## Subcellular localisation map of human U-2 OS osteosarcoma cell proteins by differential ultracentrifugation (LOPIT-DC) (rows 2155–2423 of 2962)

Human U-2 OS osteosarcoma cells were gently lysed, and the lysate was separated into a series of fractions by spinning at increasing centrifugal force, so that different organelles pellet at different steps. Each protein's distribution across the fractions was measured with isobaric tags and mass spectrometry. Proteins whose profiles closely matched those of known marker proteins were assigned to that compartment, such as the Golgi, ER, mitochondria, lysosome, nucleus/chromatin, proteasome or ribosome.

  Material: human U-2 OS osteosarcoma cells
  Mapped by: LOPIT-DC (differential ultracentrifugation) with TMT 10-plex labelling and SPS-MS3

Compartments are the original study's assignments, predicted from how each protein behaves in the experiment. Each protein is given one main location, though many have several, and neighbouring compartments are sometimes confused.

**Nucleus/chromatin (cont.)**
  SF3B5
  SF3B6
  SFPQ
  SFSWAP
  SGF29
  SH3BP1
  SIN3A
  SKA1
  SKA2
  SKA3
  SLAIN2 | UniProt gives cytoplasm and cytoskeleton
  SLBP
  SLC4A1AP
  SLFN5
  SLTM
  SLU7
  SMAD3
  SMAD4
  SMARCA1
  SMARCA2
  SMARCA4
  SMARCA5
  SMARCB1
  SMARCC1
  SMARCC2
  SMARCD1
  SMARCD2
  SMARCE1
  SMC1A
  SMC2
  SMC3
  SMC4
  SMC5
  SMC6
  SMCHD1
  SMG6
  SMN1
  SMNDC1
  SMU1
  SNIP1
  SNRNP200
  SNRNP27
  SNRNP40
  SNRNP48
  SNRNP70
  SNRPA
  SNRPA1
  SNRPB
  SNRPB2
  SNRPC
  SNRPD1
  SNRPD2
  SNRPD3
  SNRPE
  SNRPF
  SNRPGP15
  SNU13
  SNW1
  SON
  SP1
  SP3
  SPAG5
  SPECC1L | UniProt gives cytoplasm and cytoskeleton
  SPEN
  SPINDOC
  SPOUT1
  SRBD1
  SRCAP
  SREK1
  SRFBP1 | UniProt gives cytoplasm and perinuclear region
  SRP14 | UniProt gives cytoplasm
  SRRM1
  SRRT
  SRSF1
  SRSF10
  SRSF11
  SRSF4
  SRSF5
  SRSF6
  SRSF7
  SRSF8
  SRSF9
  SS18
  SS18L1
  SSBP2
  SSBP3
  SSBP4
  SSRP1
  STAG1
  STAG2
  STEEP1
  STRBP | UniProt gives cytoplasm
  SUDS3
  SUGP1
  SUGP2
  SUMO1
  SUPT16H
  SURF6
  SUZ12
  SYF2
  SYMPK
  TAF1
  TAF15
  TAF1C
  TAF2
  TAF4
  TAF5
  TAF5L
  TAF6
  TAF8
  TAF9
  TARDBP
  TASOR
  TBL3
  TBP
  TCEA1
  TCEA2
  TCERG1
  TCF20
  TCOF1
  TDP1
  TELO2
  TENT4B
  TEP1
  TERF1
  TERF2
  TERF2IP
  TEX10
  TEX30
  TFDP1
  TFIP11
  TFPT
  TGIF2LX
  THAP11
  THAP12
  THAP4
  THOC1
  THOC2
  THOC3
  THOC5
  THOC6
  THOC7
  THRAP3
  THYN1
  TIA1
  TIAL1
  TINF2
  TLK1
  TLK2
  TMA16
  TMPO
  TOP1
  TOP2A
  TOP2B
  TOPBP1
  TOPORS
  TOX4
  TP53BP1
  TPP2
  TPPP
  TPX2
  TRA2A
  TRA2B
  TRAF3IP1 | UniProt gives cytoplasm and cytoskeleton
  TRIM2 | UniProt gives cytoplasm
  TRIM22
  TRIM24
  TRIM27
  TRIM3 | UniProt gives cytoplasm and early endosome
  TRIR
  TRMT1L
  TRMT2A | UniProt gives cytoplasm and cytosol
  TRPS1
  TRPT1
  TRRAP
  TRUB1
  TSHZ3
  TSPYL1
  TSPYL5
  TSR1
  TTC14
  TTI1 | UniProt gives cytoplasm
  TTI2
  TUT7 | UniProt gives cytoplasm
  TXNL4A
  U2AF1
  U2AF2
  U2SURP
  UBE2S
  UBL5
  UHRF1
  UIMC1
  UPF2 | UniProt gives cytoplasm and perinuclear region
  UPF3A
  UPF3B
  URB1
  USF2
  USP16
  USP22
  USP3
  USP36
  USP39
  USP42
  USP48
  UTP11
  UTP14A
  UTP15
  UTP18
  UTP20
  UTP25
  UTP3
  UTP4
  UTP6
  VIRMA
  VPS72
  VRK1
  WAC
  WAPL
  WDR12
  WDR18
  WDR25
  WDR3
  WDR33
  WDR35 | UniProt gives cytoplasm and cytoskeleton
  WDR36
  WDR43
  WDR46
  WDR5
  WDR53
  WDR74
  WDR75
  WDR76
  WDR82
  WDR83
  WDR89
  WIZ
  WRN
  WTAP
  XAB2
  XRCC1
  XRCC4
  XRCC5
  XRCC6
  XRN2
  YEATS4
  YJU2
  YLPM1
  YTHDC1
  YY1
  ZBTB1
  ZBTB10
  ZBTB11
  ZC3H11A
  ZC3H13
  ZC3H14
  ZC3H18
  ZC3H4
  ZCCHC10
  ZCCHC7
  ZCCHC9
  ZCRB1
  ZFAND6 | UniProt gives cytoplasm
  ZFC3H1
  ZFP91
  ZFR
  ZGPAT
  ZHX2
  ZMAT2
  ZMYM2